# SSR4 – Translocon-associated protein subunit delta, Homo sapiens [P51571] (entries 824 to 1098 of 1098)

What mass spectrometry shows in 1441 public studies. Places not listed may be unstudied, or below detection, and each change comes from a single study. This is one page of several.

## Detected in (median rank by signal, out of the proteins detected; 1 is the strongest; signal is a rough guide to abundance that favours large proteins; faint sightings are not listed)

midbrain organoids  rank 4100 of 6300 (1 study)
LM2 cells  rank 4500 of 7400 (1 study)
OCI-Ly1 cells  rank 5000 of 7900 (1 study)
iPSC-derived neuronal cells  rank 4900 of 7600 (1 study)

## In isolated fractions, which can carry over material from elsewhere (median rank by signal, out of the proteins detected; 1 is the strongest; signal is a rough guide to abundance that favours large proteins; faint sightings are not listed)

IMR-90 cells, insoluble fraction  rank 17 of 7300 (1 study)
IMR-90 cells, soluble fraction  rank 35 of 7100 (1 study)
NB-EBC1 cells, plasma membrane  rank 74 of 5000 (1 study)
MDA-MB-231 cells, membranes  rank 85 of 4300 (1 study)
myeloma plasma cells, cell surface  rank 64 of 2000 (1 study)
lung adenocarcinoma cell lines, membranes  rank 70 of 2200 (1 study)
SK-N-BE(2)-C cells, plasma membrane  rank 110 of 4900 (1 study)
SHEP21N cells, membranes  rank 94 of 3200 (1 study)
SH-SY5Y cells, plasma membrane  rank 120 of 4600 (1 study)
fibroblasts, mitochondria-enriched membranes  rank 100 of 3100 (1 study)
CD138+ myeloma plasma cells, cell surface  rank 36 of 330 (1 study)
IMR-5 cells, plasma membrane  rank 130 of 4500 (1 study)
K562 cells, mitochondria insoluble fraction  rank 120 of 2700 (1 study)
glioblastoma cells, mitochondria-associated membranes  rank 200 of 7500 (1 study)
SH-SY5Y cells, extracellular neuromelanin-like granules  rank 120 of 1900 (1 study)
MRC-5 cells, membranes  rank 140 of 2800 (1 study)
NLF cells, plasma membrane  rank 180 of 4300 (1 study)
myeloma cell lines, cell surface  rank 82 of 850 (1 study)
P493-6 cells, membranes  rank 150 of 2700 (1 study)
RPMI 8226 cells, cell surface  rank 150 of 2900 (2 studies, 120 to 190)
engineered vascular tissue, ECM-enriched extract (guanidine)  rank 260 of 7800 (1 study)
neuroblastoma xenograft, plasma membrane  rank 200 of 4300 (1 study)
umbilical vein endothelial cells, mitochondria  rank 170 of 2900 (1 study)
engineered vascular tissue, soluble extract  rank 280 of 8100 (1 study)
trophectoderm stem cells, nanovesicles  rank 150 of 2100 (1 study)
NBL-S cells, plasma membrane  rank 240 of 4800 (1 study)
HEK293 cells, exported nanoparticle-condensate complexes  rank 180 of 2500 (1 study)
U2OS cells, mitochondrial membranes  rank 220 of 3600 (1 study)
U2OS cells, mitochondria-enriched membranes  rank 230 of 3900 (1 study)
myoblasts, membranes  rank 210 of 3000 (1 study)
dermal fibroblasts, extracellular matrix  rank 140 of 1400 (1 study)
Kelly cells, plasma membrane  rank 220 of 3400 (1 study)
iPSC-derived cardiac fibroblast matrix, decellularized extracellular matrix  rank 290 of 5700 (1 study)
ARPE-19 cells, late endosomes  rank 190 of 2400 (1 study)
SK-N-AS cells, plasma membrane  rank 260 of 4400 (1 study)
MM.1S cells, cell surface  rank 220 of 2900 (1 study)
lung, extracellular vesicles  rank 180 of 1800 (1 study)
HEK293F cells, microsomes  rank 250 of 3500 (1 study)
NGP cells, plasma membrane  rank 330 of 5500 (1 study)
A549 cells, early endosomes (Homo sapiens with Influenza A virus)  rank 390 of 7400 (1 study)
BEAS-2B cells, cytoplasm  rank 280 of 3800 (1 study)
L363 cells, cell surface  rank 250 of 3000 (1 study)
U2OS cells, microtubule-enriched residue  rank 260 of 2800 (1 study)
induced pluripotent stem cells, mitochondria-enriched membranes  rank 280 of 3300 (1 study)
AMO-1 cells, cell surface  rank 250 of 2600 (3 studies, 170 to 450)
skin, amyloid fibril extract  rank 210 of 1900 (1 study)
virions (Zaire ebolavirus with Homo sapiens)  rank 290 of 3300 (1 study)
MDA-MB-231 cells, nucleus  rank 340 of 4600 (1 study)
NCCIT cells, membranes  rank 300 of 3400 (1 study)
Huh7 cells, polysomes  rank 180 of 1100 (1 study)
HEK293T cells, REEP5-positive ER membrane vesicles  rank 320 of 3700 (1 study)
glomerulus, cellular fraction  rank 270 of 2300 (1 study)
HCT116 cells, mitochondria  rank 300 of 2700 (1 study)
kidney tubulointerstitium, cellular fraction  rank 260 of 2000 (1 study)
BEAS-2B cells, nucleus  rank 360 of 3600 (1 study)
HAP1 cells, mitochondria  rank 310 of 2700 (1 study)
HEK293T cells, SEC61b-positive ER membrane vesicles  rank 250 of 1700 (1 study)
ARPE-19 cells, early endosomes  rank 310 of 2600 (1 study)
16HBE14o- cells, microvesicles  rank 370 of 3800 (1 study)
HEK293 cells, mitochondria  rank 360 of 3400 (5 studies, 26 to 580)
A549 cells, late endosomes (Homo sapiens with Influenza A virus)  rank 520 of 7200 (1 study)
A549 cells, nucleus  rank 260 of 1500 (1 study)
HepG2 cells, mitochondria  rank 270 of 1700 (1 study)
HEK293T cells, mitochondria  rank 360 of 2800 (3 studies, 72 to 720)
fibroblasts, mitochondria  rank 330 of 2300 (1 study)
foreskin fibroblasts, cytoplasm  rank 520 of 5900 (1 study)
IMR-90 cells, lysosomes  rank 260 of 1300 (1 study)
NCI-H358 cells in decellularized lung scaffold, extracellular matrix extract (Homo sapiens with Rattus norvegicus)  rank 400 of 3000 (1 study)
SUM159PT cells, lipid droplets  rank 180 of 620 (1 study)
THP-1 macrophages, lipid droplets  rank 300 of 1600 (1 study)
mammary epithelial cells, ribosomes  rank 220 of 880 (1 study)
rhabdomyosarcoma cells, membranes  rank 530 of 4500 (1 study)
Caco-2 cells, membranes  rank 430 of 2600 (1 study)
T47D cells, mitochondria  rank 380 of 2100 (1 study)
HCT116 cells, nucleus  rank 500 of 3500 (3 studies, 360 to 740)
NCI-H358 tumoroids, extracellular matrix extract  rank 430 of 2500 (1 study)
HEK293 cells, chromatin  rank 580 of 4500 (1 study)
MDA-MB-231 cells, extracellular vesicles  rank 260 of 860 (1 study)
DOK cells, migrasomes  rank 420 of 2300 (1 study)
pancreatic cancer cell lines, nucleus  rank 470 of 2800 (1 study)
LAPC-4 cells, extracellular vesicles  rank 670 of 5600 (1 study)
foreskin fibroblasts, nucleus  rank 600 of 4500 (1 study)
ascites, extracellular vesicles  rank 350 of 1500 (1 study)
apoptotic bodies, extracellular vesicles  rank 430 of 2200 (1 study)
HCT116 cells, membranes  rank 520 of 3100 (2 studies)
U2OS cells, nucleus  rank 450 of 2300 (2 studies, 340 to 570)
PNT2 cells, membranes  rank 520 of 3000 (1 study)
K562 cells, mitochondria soluble fraction  rank 440 of 2200 (1 study)
lung, soluble fraction  rank 460 of 2300 (1 study)
KG-1a cells, SMA-resistant membranes  rank 500 of 2700 (1 study)
HT-1197 cells, amyloid fraction  rank 380 of 1500 (1 study)
MDA-MB-231 cells, mitochondria  rank 460 of 2100 (1 study)
HEK293 cells, nucleoplasm  rank 630 of 3700 (2 studies, 450 to 810)
virions (Human betaherpesvirus 5 with Homo sapiens)  rank 500 of 2300 (2 studies, 450 to 560)
MCF7 cells, membrane and organelle fraction  rank 470 of 1800 (1 study)
HAP1 cells, nucleus  rank 510 of 2100 (1 study)
kidney organoids, cellular fraction  rank 720 of 4100 (1 study)
liver, microsomes  rank 710 of 3800 (1 study)
fetal cortex cerebroids, insoluble extracellular matrix fraction  rank 580 of 2500 (1 study)
MCF-12F cells, mitochondria  rank 540 of 2100 (1 study)
liver, RIPA-soluble fraction  rank 570 of 2200 (1 study)
BLaER1 cells, chromatin  rank 830 of 4800 (1 study)
HEK293F cells, cytoplasm  rank 920 of 5700 (1 study)
K562 cells, mitochondria  rank 680 of 3100 (1 study)
U2OS cells, chromatin  rank 740 of 3600 (2 studies, 400 to 1100)
EBV B lymphoblastoid cells, cell surface  rank 650 of 2700 (1 study)
SiHa cells, cytoplasm  rank 580 of 2200 (1 study)
16HBE14o- cells, microvesicles (Homo sapiens with Mycobacteroides abscessus)  rank 860 of 4500 (1 study)
SK-BR-3 cells, membranes  rank 630 of 2500 (1 study)
HEK293F cells, nucleus  rank 930 of 5100 (1 study)
trophectoderm stem cells, extracellular vesicles  rank 620 of 2300 (1 study)
ARH-77 cells, cell surface  rank 670 of 2500 (1 study)
KBM-7 cells, chromatin  rank 770 of 3200 (1 study)
N/TERT keratinocytes, cell surface  rank 730 of 2800 (1 study)
HIPEC cells, extracellular vesicles (Homo sapiens with Human betaherpesvirus 5)  rank 670 of 2300 (1 study)
umbilical vein endothelial cells, mitochondria (Homo sapiens with Acinetobacter baumannii)  rank 710 of 2600 (1 study)
metastatic melanoma tissue, extracellular vesicles  rank 1100 of 6000 (1 study)
PC-3 cells, extracellular vesicles  rank 860 of 3600 (1 study)
kidney organoids, extracellular matrix  rank 850 of 3500 (1 study)
brain microvascular endothelial cells, extracellular vesicles  rank 790 of 2900 (1 study)
vascular smooth muscle cells, extracellular vesicles  rank 930 of 3900 (1 study)
liver, low-speed pellet  rank 910 of 3600 (1 study)
naive pluripotent stem cells, chromatin  rank 1200 of 5600 (1 study)
HEK293 cells, soluble fraction  rank 1000 of 4300 (1 study)
HEK293 cells, Sarkosyl-soluble fraction  rank 890 of 3300 (1 study)
cerebral cortex, microvessels  rank 1300 of 6100 (1 study)
retina, lysis buffer extract  rank 1200 of 4400 (1 study)
MDA-MB-231 cells, cytosol  rank 1100 of 4200 (1 study)
retina, RIPA buffer extract  rank 1200 of 4600 (1 study)
HEK293T cells, microsomes  rank 1600 of 6400 (1 study)
Jurkat cells, extracellular vesicles  rank 1300 of 4600 (1 study)
Huh7 cells, cytoplasm  rank 1600 of 5700 (1 study)

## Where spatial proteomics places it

endoplasmic reticulum  MRC-5 cells, fibroblasts, HFFF2 cells, U2OS cells, liver, HEK293 cells, SGBS adipocytes, THP-1 cells, iNeurons, CFBE41o- cells, A549 cells

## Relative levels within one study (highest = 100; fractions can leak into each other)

BT-549 cells 100, HCC1569 cells 89, HCC1954 cells 67, HCC1937 cells 65, down to MCF7 cells 51
hepatocytes 100, hepatic stellate cells 44, liver sinusoidal endothelial cells 27, Kupffer cells 9
foreskin fibroblasts 100, embryonic stem cells 61, embryoid bodies 54
EBV B lymphoblastoid cells cell surface 100, KOPN-8 cells cell surface 78, RS4;11 cells cell surface 66, BEL-1 cells cell surface 55, down to SEM cells cell surface 14
HL-60 cells 100, ME-1 cells 48, Mono-Mac-6 cells 47, MM6 cells 40, down to RS4;11 cells 13
RPMI-7951 cells 100, SH-4 cells 88, G-361 cells 81, SK-MEL-3 cells 65, down to A375 cells 45
TT cells 100, KYSE-270 cells 57, SU.86.86 cells 48, COR-L24 cells 25
foreskin fibroblasts 100, 2102Ep cells 62, embryonic stem cells 46
fractions of trophectoderm stem cells: nanovesicles 100, whole 42, extracellular vesicles 23
stromal vascular fraction 100, adipocytes 69, white adipose tissue 41
PLC/PRF/5 cells 100, HepG2 cells 48, HuH-1 cells 46, HuH-6 cells 46, down to PH5CH hepatocytes 20
NCI-H1975 cells 100, A431 cells 92, BLM cells 87, K562 cells 81, down to MCF7 cells 46
MIA PaCa-2 cells 100, AsPC-1 cells 37, SW1990 cells 35, Panc 10.05 cells 33, down to HPAC cells 30
PLC/PRF/5 cells 100, HepG2 cells 48, HuH-1 cells 46, Huh-6 cells 46, down to PH5CM-LTb1 cells 18
NOMO-1 cells 100, MOLM-16 cells 57, K562 cells 50
fractions of HEK293T cells: REEP5-positive ER membrane vesicles 100, microsomes 14, whole 8
fractions of HEK293T cells: SEC61b-positive ER membrane vesicles 100, microsomes 16, whole 9
fractions of MDA-MB-231 cells: motile vesicles 100, large extracellular vesicles 96, blebbisomes 90, small extracellular vesicles 4

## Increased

human 1BR3-hTERT immortalized fibroblasts; 6 Gy irradiation (48 h) vs untreated, in PBRM1 knockout cells: 1.3x (n=2)
human 22Rv1 prostate cancer cells; PeS-9 (4 µM, 48 h) vs DMSO vehicle: 1.7x (n=3)
human A375 melanoma cells; CR-1-31-B (10 nM, 36 h) vs DMSO: 1.6x (n=4)
human A549 lung carcinoma cells (lysate); actinomycin D + nutlin-3a vs untreated: 3.2x (n=3)
human A673 Ewing sarcoma cells with doxycycline-inducible EWSR1-FLI1 shRNA; doxycycline-induced EWSR1-FLI1 knockdown vs untreated: 1.7x (n=3)
primary B cells isolated from human peripheral blood and cultured; EBV infection (14 days) vs uninfected: 1.8x (n=3)
primary B cells isolated from human peripheral blood and cultured; EBV infection (28 days) vs uninfected: 2x (n=3)
sorted CD14++CD16- classical blood monocytes of adults; ARDS vs healthy control: 2.7x (n=4)
human bone marrow-derived mesenchymal stromal cells expanded in culture; adipogenic differentiation (14 days) vs undifferentiated: 1.9x (n=5)
brain microvessels isolated from post-mortem human cortex; development group (neonates and infants) vs children and adults: 1.9x (n=10)
esophageal biopsies from humans; Barrett's esophagus vs normal esophagus: 1.7x (n=5)
esophageal epithelial biopsies from adults; eosinophilic esophagitis vs healthy control: 2.5x (n=10)
human Flp-In T-REx HEK293 cells inducibly expressing V5-FLAG-tagged GCase or empty vector; E326K GCase overexpression vs empty vector: 1.4x (n=2)
cytosolic fraction of human HEK293 cells; MG132 vs untreated, in wild type: quantified only in WT MG132 (n=3)
cytosolic fraction of human HEK293 cells; MG132 vs untreated, in Tim8b knockout: quantified only in Tim8b KO MG132 (n=3)
human HEK293T cells; MG132 vs DMSO in complete medium: 2.5x (n=4)
human HEK293T cells; MG132 vs DMSO in cysteine-free medium: 3.9x (n=4)
human induced pluripotent stem cells undergoing hepatogenic differentiation; day 12 of hepatogenic differentiation vs day 0 undifferentiated: 1.6x (n=4)
human induced pluripotent stem cells undergoing hepatogenic differentiation; day 12 of HC3X differentiation vs day 0 undifferentiated: 1.9x (n=4)
human induced pluripotent stem cells undergoing hepatogenic differentiation; day 20 of HC3X differentiation vs day 0 undifferentiated: 1.8x (n=4)
human HT-1080 fibrosarcoma cells; RSL3 vs vehicle (DMSO): 1.4x (n=3)
polysomes isolated from human Huh7 cells; poliovirus (4 h) vs mock: 1.6x (n=3)
NP-40-insoluble fraction of human IMR90 lung fibroblasts; replicative senescent vs proliferative, both ATP-supplemented: 1.6x (n=4)
induced hepatocytes differentiated from human iPSCs in culture vs human induced pluripotent stem cells; induced hepatocytes vs iPSCs, both control: 1.8x (n=5)
infrarenal abdominal aorta tissue from human adults; aneurysm tissue without thrombus vs control aorta: 1.9x (n=5)
small extracellular vesicles from the supernatant of human iPSC-derived astrocytes; JC polyomavirus infection (day 14) vs mock infection: 1.5x (n=4)
small extracellular vesicles from the supernatant of human iPSC-derived astrocytes; JC polyomavirus infection (day 28) vs mock infection: 1.9x (n=4)
human KOLF2.1J iPSCs differentiated into neurons in culture; day 7 of neuronal differentiation vs undifferentiated iPSCs: 1.6x (n=5)
human Ff-I01 iPSCs differentiated into hepatocyte-like cells in 2D culture; day 4 of differentiation vs day 0 iPSCs: 2.3x (n=2)
human Ff-I01 iPSCs differentiated into hepatocyte-like cells in 2D culture; day 7 of differentiation vs day 0 iPSCs: 3.3x (n=3)
human Ff-I01 iPSCs differentiated into hepatocyte-like cells in 2D culture; day 9 of differentiation vs day 0 iPSCs: 2.6x (n=3)
human Ff-I01 iPSCs differentiated into hepatocyte-like cells in 2D culture; day 11 of differentiation vs day 0 iPSCs: 3x (n=3); this study has 3 more such comparisons
human JeKo-1 mantle cell lymphoma cells with CRISPR activation; CTL019 CAR-T cells (3 days) vs no CAR-T cells, non-targeting control: 1.6x (n=3)
human Jurkat T cells; activation for 18 h vs unstimulated: 1.6x (n=3)
human LNCaP cells grown in charcoal-stripped serum medium; 10 nM R1881 vs ethanol vehicle: 1.9x (n=3)
human LNCaP cells; compound T (48 h) vs DMSO: 1.7x (n=3)
lung tissue of non-small cell lung cancer patients; lung tumor vs normal tumor-adjacent tissue: 1.6x (n=25)
airway cells laser-microdissected from human lung tissue sections; fibrotic honeycomb airways vs non-fibrotic control airways: 1.9x (n=6)
human MCF10A cells; TGF-β1 (10 days) vs untreated: 1.7x (n=2)
human MCF-7 breast cancer cells; FGF2 (24 h) vs control: 1.7x (n=3)
human MCF-7 breast cancer cells; FGF4 (24 h) vs control: 1.8x (n=3)
in vitro differentiated human SGBS adipocytes; 10 µM TBBPA vs DMSO (8 days): 2.4x (n=4)
human SH-SY5Y neuroblastoma cells; retinoic acid then retinoic acid plus TPA in 10% FBS for 6 days vs undifferentiated: 1.6x (n=3)
human SH-SY5Y neuroblastoma cells; retinoic acid then retinoic acid plus TPA in 3% FBS for 6 days vs undifferentiated: 1.6x (n=3)
human SK-MEL-2 melanoma cells; CDS2 knockout vs control sgRNA: 1.5x (n=4)
patient-derived SU-DIPGXIII diffuse midline glioma cells; FB23-2 (8 µM, 24 h) vs DMSO: 2.3x (n=3)
formalin-fixed paraffin-embedded testis biopsies from men with azoospermia; Sertoli cell only syndrome vs obstructive azoospermia with normal spermatogenesis: 1.5x (n=9)
human THP-1 cells; Semliki Forest virus infection vs mock: 2.1x (n=4)
culture supernatant of human THP-1 cells; TNF plus cycloheximide (4 h) vs before treatment: 1.8x (n=4)
human VCaP prostate cancer cells after 2 days in hormone-deprived medium; 1 nM R1881 for 14 h vs DMSO: 1.6x (n=3)
human VCaP prostate cancer cells after 2 days in hormone-deprived medium; 1 nM R1881 for 28 h vs DMSO: 1.7x (n=3)

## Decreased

human Calu-3 cells; SARS-CoV-2 infection (24 h) vs mock: 1.4x (n=3)
engineered cardiac microtissues from human embryonic stem cell-derived cardiomyocytes and fibroblasts; hESC-macrophage engraftment vs no macrophages, day 3: 1.5x (n=7)
human cerebral organoids derived from stem cells; day 25 vs day 0 of differentiation: 1.6x (n=4)
human cerebral organoids derived from stem cells; day 43 vs day 0 of differentiation: 2.2x (n=4)
human cerebral organoids derived from stem cells; day 70 vs day 0 of differentiation: 2.6x (n=4)
human cerebral organoids derived from stem cells; day 120 vs day 0 of differentiation: 2.5x (n=4)
normal human dermal fibroblasts cultured in vitro; conversion into adipocyte-like cells vs non-converted fibroblasts: 1.9x (n=6)
human neocortex-derived neuroepithelial stem cell cultures; 90 days of differentiation vs undifferentiated stem cells: 1.8x (n=3)
human EW-3 Ewing sarcoma cells with doxycycline-inducible EWSR1-ERG shRNA; doxycycline-induced EWSR1-ERG knockdown vs untreated: 1.6x (n=3)
microdissected parenchymal regions of pancreas from pancreatic ductal adenocarcinoma patients; neoplastic parenchyma vs histologically healthy acinar parenchyma: 5x (n=9)
human HT-29 colorectal adenocarcinoma cells; 25 µM mitragynine (24 h) vs DMSO vehicle: 1.7x (n=5)
H9 human embryonic stem cells differentiating into induced neurons by NGN2 induction; day 6 vs day 0 of neuronal differentiation: 1.3x (n=2)
H9 human embryonic stem cells differentiating into induced neurons by NGN2 induction; day 12 vs day 0 of neuronal differentiation: 1.3x (n=2)
human iPSC-derived NGN2-induced glial-free excitatory neurons (igNeurons) differentiated from iPSCs; day 40 neurons vs undifferentiated iPSCs: 1.6x (n=3)
human iPSC-derived cardiomyocytes; day 60 vs day 5 of maturation, cTnC D65A mutant: 1.9x (n=3)
human jejunal enteroids derived from adult stem cells; apical-out suspension culture vs Matrigel culture, both in differentiation medium for 6 days: 1.6x (n=4)
human K029A melanoma cells; chronic BRAF-inhibitor resistant vs parental, both DMSO-treated: 1.5x (n=3)
immortalized human KM155C25 skeletal muscle satellite cells; differentiation day 1 (24 h) vs proliferating myoblasts (day -1): 1.3x (n=3)
immortalized human KM155C25 skeletal muscle satellite cells; differentiation day 2 (48 h) vs proliferating myoblasts (day -1): 1.4x (n=3)
immortalized human KM155C25 skeletal muscle satellite cells; differentiation day 3 (72 h) vs proliferating myoblasts (day -1): 2x (n=3)
immortalized human KM155C25 skeletal muscle satellite cells; differentiation day 4 (96 h) vs proliferating myoblasts (day -1): 2.7x (n=3)
human LUHMES cells differentiated towards neurons in culture; day 15 of differentiation vs day 0, wild type: 1.5x (n=3)
human MCF-7 breast cancer cells; 3T3-L1A-derived extracellular vesicles (2 µg/ml, 48 h) vs untreated: 1.8x (n=9)
human MDA-MB-231 breast cancer cells vs human MCF-10A breast epithelial cells; MDA-MB-231 triple-negative breast cancer cells vs non-tumorigenic MCF-10A cells: 1.7x (n=9)
3D neural stem cell spheroids derived from human SBAD2 iPSCs by neural induction vs human SBAD2 induced pluripotent stem cells; day 21 neural stem cells vs day 0 iPSCs: 1.6x (n=5)
formalin-fixed paraffin-embedded pancreas tissue from people; acinar cell carcinoma vs normal: 2.1x (n=9)
formalin-fixed paraffin-embedded pancreas tissue from people; pancreatoblastoma vs normal: 3.4x (n=9)
formalin-fixed paraffin-embedded pancreas tissue from people; pancreatic ductal adenocarcinoma vs normal: 5.4x (n=9)
formalin-fixed paraffin-embedded pancreas tissue from people; pancreatoblastoma vs acinar cell carcinoma: 1.6x (n=10)
human SH-SY5Y neuroblastoma cells; differentiated vs undifferentiated, wild type: 1.8x (n=3)
human SKOV3-IP1 ovarian cancer cells; 500 nM decitabine vs untreated: 3.6x (n=3)
sonicate fluid from arthroplasty components removed at revision surgery from people; periprosthetic joint infection vs non-infectious arthroplasty failure: 2.3x (n=24)
human SUM159 breast cancer cells; MZ1-resistant vs parental: 1.6x (n=4)

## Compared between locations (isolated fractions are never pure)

Homo sapiens; embryonal carcinoma cells vs foreskin fibroblasts: 1.5x lower (n=3)
extracellular vesicles isolated by density gradient from postmortem brain tissue of individuals with Alzheimer's disease; density fraction 4 (endo-lysosomal-enriched EVs) vs fraction 1 (plasma membrane-enriched EVs): 2.3x higher (n=8)
extracellular vesicles isolated by density gradient from postmortem brain tissue of individuals with Alzheimer's disease; density fraction 7 (mitochondria-enriched EVs) vs fraction 4 (endo-lysosomal-enriched EVs): 2.4x higher (n=8)
extracellular vesicles isolated by density gradient from postmortem brain tissue of individuals with Alzheimer's disease; density fraction 8 vs fraction 1: 2.2x higher (n=5)
Homo sapiens; cancer-associated fibroblasts vs cancer cell lines: 1.8x higher (n=3)
Homo sapiens CD4+ T cells; membrane/organelle fraction vs cytosol, resting cells: 4.5x higher (n=3)
cortical brain tissue of healthy adult humans; isolated cerebral vessels vs bulk cortical tissue: 5x higher (n=4)
Homo sapiens cultured cells; nucleus vs cytoplasm in mock-infected cells: 1.8x lower (n=4)
Homo sapiens; cultured fibroblasts vs cultured keratinocytes: 2.4x higher (n=5)
Homo sapiens; embryonic stem cells vs foreskin fibroblasts: 2.1x lower (n=3)
Homo sapiens; fibroblasts vs embryonic stem cells: 2x higher (n=3)
Homo sapiens; fibroblasts vs iPSCs: 1.6x higher (n=3)
Homo sapiens; foreskin fibroblasts vs H9 embryonic stem cells: 1.6x higher (n=3)
Homo sapiens; foreskin fibroblasts vs HS980 embryonic stem cells: 1.4x higher (n=3)
Homo sapiens HBMEC/ciB cells; plasma membrane vs crude membrane in HBMEC/ciB cells: 1.8x lower (n=3)
Homo sapiens hCMEC/D3 cells; plasma membrane vs crude membrane in hCMEC/D3 cells: 1.7x lower (n=3)
Homo sapiens; immortalized HCMEC/D3 cells vs primary HBMVEC: 1.5x lower (n=3)
human HEK293T cells expressing cleavable epitope-tagged REEP5; microsomes vs cell lysate: 1.8x higher (n=3)
human HEK293T cells expressing cleavable epitope-tagged SEC61b; microsomes vs cell lysate: 1.6x higher (n=3)
Homo sapiens; hepatic stellate cells vs hepatocytes: 2.1x lower (n=3)
Homo sapiens; HepG2 cells vs PH5CH hepatocytes: 2.4x higher (n=3)
Homo sapiens; Huh-7 Lunet hepatoma cells vs HEK293 cells: 1.7x higher (n=4)
Homo sapiens iPSC-derived cortical neurons; neurites vs somata, wild-type ZNF804A: 1.9x lower (n=5)
Homo sapiens; KURAMOCHI vs NIHOVCAR3 cells: 1.5x higher (n=6)
Homo sapiens; liver sinusoidal endothelial cells vs hepatocytes: 3.5x lower (n=3)
Homo sapiens; low-density vs normal-density neutrophils, both from G-CSF-treated donors: 2x higher (n=6)
extracellular vesicles from human MDA-MB-231 breast cancer cells; MoVes vs small EVs: 24x higher (n=3)
Homo sapiens; monocytes vs CD8+ T cells: 2.9x higher (n=4)
human neural stem cells; nucleus vs cytosol: 1.6x higher (n=4)
Homo sapiens; hSYN1::dTomato+ neurons vs SOX2::EGFP+ progenitors at day 40: 2.9x higher (n=3)
Homo sapiens; islets vs exocrine tissue, non-pregnant: 3.2x lower (n=6)
Homo sapiens; stroma vs tumor epithelium: 1.6x lower (n=15)
human SW480 colorectal cancer cells; small extracellular vesicles vs cell lysate: 3.1x lower (n=3)
human SW620 colorectal cancer cells; small extracellular vesicles vs cell lysate: 1.5x lower (n=3)
Homo sapiens trophectoderm stem cells; extracellular vesicles vs whole cell lysate: 1.7x lower (n=6)
Homo sapiens; whole adipose tissue vs stromal vascular fraction: 2.3x lower (n=7)